== Homo sapiens FCN1 (Ficolin-1) ==

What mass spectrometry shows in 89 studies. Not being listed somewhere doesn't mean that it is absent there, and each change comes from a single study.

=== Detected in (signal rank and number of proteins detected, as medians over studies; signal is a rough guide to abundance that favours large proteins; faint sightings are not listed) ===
- intermediate monocytes: rank 180 of 4100 (1 study)
- vertebra: rank 290 of 5700 (1 study)
- pelvis: rank 330 of 5400 (1 study)
- blood neutrophils: rank 260 of 3500 (10 studies, middle half 170 to 340)
- neutrophils: rank 240 of 2900 (5 studies, 140 to 1400)
- monocytes (Homo sapiens with Zika virus): rank 240 of 2800 (1 study)
- monocytes: rank 300 of 2900 (4 studies, 68 to 1100)
- sputum: rank 370 of 2600 (1 study)
- skull: rank 550 of 4200 (2 studies, 380 to 720)
- low-density neutrophils: rank 500 of 3200 (1 study)
- intervertebral disc (Homo sapiens with Mycobacterium tuberculosis): rank 350 of 1400 (1 study)
- vertebral bone marrow: rank 310 of 760 (1 study)
- peripheral blood mononuclear cells: rank 960 of 6100 (4 studies, 170 to 2500)
- intervertebral disc: rank 470 of 1400 (1 study)
- surgical drain fluid: rank 530 of 1700 (1 study)
- blood: rank 770 of 3400 (1 study)
- peripheral blood AML blasts: rank 990 of 5500 (1 study)
- saliva (microbial community with Homo sapiens): rank 470 of 1200 (2 studies, 270 to 670)
- dental plaque (microbial community with Homo sapiens): rank 690 of 2500 (1 study)
- uterine fluid: rank 700 of 2400 (1 study)
- vertebra bone marrow: rank 1100 of 5400 (1 study)
- pelvis bone marrow: rank 1100 of 5500 (1 study)
- saliva: rank 450 of 770 (1 study)
- peripheral blood leukemia cells: rank 1300 of 5600 (3 studies, 1100 to 2300)
- blood plasma: rank 580 of 1000 (2 studies, 450 to 710)
- gingival crevicular fluid (Homo sapiens with microbial community): rank 940 of 2500 (1 study)
- drain fluid: rank 780 of 1500 (1 study)
- bone marrow leukemic blasts: rank 970 of 2200 (1 study)
- T cells: rank 1200 of 2700 (2 studies, 840 to 1500)
- blood platelets: rank 1500 of 4100 (1 study)
- thrombus: rank 1000 of 1800 (2 studies, 710 to 1300)
- mobilized peripheral blood CD34+ cells: rank 2200 of 8300 (1 study)
- bone marrow plasma cells: rank 1700 of 4400 (2 studies, 1300 to 2100)
- liver: rank 2500 of 7000 (3 studies, 1400 to 2500)
- lung: rank 3000 of 8800 (3 studies, 2700 to 5000)
- acute myeloid leukemia cells: rank 2200 of 4300 (1 study)
- metastatic pancreatic ductal adenocarcinoma tumor: rank 2900 of 7000 (1 study)
- AML blasts: rank 2700 of 5800 (2 studies, 1300 to 4000)
- skull bone marrow: rank 2300 of 4300 (1 study)
- monocyte-derived macrophages: rank 2600 of 5000 (2 studies, 2000 to 3200)
- pleura: rank 2800 of 5500 (1 study)
- occipital artery: rank 2500 of 4200 (1 study)
- CD4+CCR6+ T cells: rank 2700 of 5000 (1 study)
- nasal mucosa: rank 2600 of 4000 (1 study)
- SKM-1 cells: rank 3100 of 6000 (1 study)
- CD34+ hematopoietic stem/progenitor cells: rank 3400 of 7000 (1 study)
- urinary bladder: rank 2800 of 4600 (1 study)
- pancreatic tumor: rank 3800 of 8200 (2 studies, 3700 to 4000)
- U937 cells: rank 2900 of 4400 (1 study)
- bile duct: rank 3000 of 4600 (1 study)
- head and neck squamous cell carcinoma tumor: rank 4300 of 9200 (1 study)
- melanoma: rank 4100 of 7300 (1 study)
- liver metastasis: rank 4400 of 7000 (1 study)
- leukemic stem/progenitor cells: rank 5400 of 7800 (1 study)

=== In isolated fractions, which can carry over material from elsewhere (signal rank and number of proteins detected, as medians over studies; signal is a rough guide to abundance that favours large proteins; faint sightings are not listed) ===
- blood plasma, depleted of abundant proteins: rank 220 of 2200 (3 studies, 160 to 620)
- saliva, extracellular vesicles: rank 180 of 900 (2 studies, 160 to 200)
- blood plasma, extracellular vesicles: rank 310 of 1400 (2 studies, 110 to 510)
- ascites, extracellular vesicles: rank 780 of 2900 (1 study)

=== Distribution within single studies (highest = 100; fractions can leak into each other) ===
- Kupffer cells 100

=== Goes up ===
- 7 days storage vs immediate processing, citrate tube [large extracellular vesicles isolated from blood plasma of healthy adults]: 7.1-fold (n=3)
- autoimmune hepatitis vs metabolic dysfunction-associated steatotic liver disease [liver tissue of adults]: 1.5-fold (n=15)
- 10 µM TBBPS vs DMSO (4 days) [in vitro differentiated human SGBS adipocytes]: 2.9-fold (n=4)
- rosiglitazone vs DMSO (8 days) [in vitro differentiated human SGBS adipocytes]: 8.7-fold (n=3)
- 10 µM TBBPS vs DMSO (8 days) [in vitro differentiated human SGBS adipocytes]: 5.1-fold (n=4)
- 10 µM TCBPS vs DMSO (8 days) [in vitro differentiated human SGBS adipocytes]: 4.8-fold (n=4)
- skin incision vs contralateral non-incised skin [skin biopsies of human volunteers]: 20-fold (n=21)
- 2 days after wounding vs 1 day after wounding [full-thickness skin biopsies from leg wounds of healthy older adults]: 2.9-fold (n=14)
- 7 days after wounding vs 1 day after wounding [full-thickness skin biopsies from leg wounds of healthy older adults]: 1.5-fold (n=14)
- periprosthetic joint infection vs non-infectious arthroplasty failure [sonicate fluid from arthroplasty components removed at revision surgery from people]: 5.1-fold (n=24)

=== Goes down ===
- third trimester vs first trimester, unassisted conception [blood plasma of women with a live birth after infertility]: 3.9-fold (n=4)
- hepatocellular carcinoma vs intrahepatic cholangiocarcinoma on normal liver [fresh-frozen tumour tissue from patients with liver or bile duct cancers]: 5.6-fold (n=6)
- M1 macrophages vs monocytes [monocyte-derived myeloid cells from healthy human blood donors vs monocytes from healthy human blood donors]: 150-fold (n=3)

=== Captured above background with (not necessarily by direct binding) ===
- nanoparticle set A enrichment vs no nanoparticles [human cerebrospinal fluid peptides in the flow-through of mixed-mode anion exchange glycopeptide enrichment]: quantified only in Nanoparticle A (n=2)
- nanoparticle set B enrichment vs no nanoparticles [human cerebrospinal fluid peptides in the flow-through of mixed-mode anion exchange glycopeptide enrichment]: quantified only in Nanoparticle B (n=2)

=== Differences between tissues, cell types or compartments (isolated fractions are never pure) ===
- membrane/organelle fraction vs cytosol, resting cells [Homo sapiens CD4+ T cells]: 2-fold higher (n=3)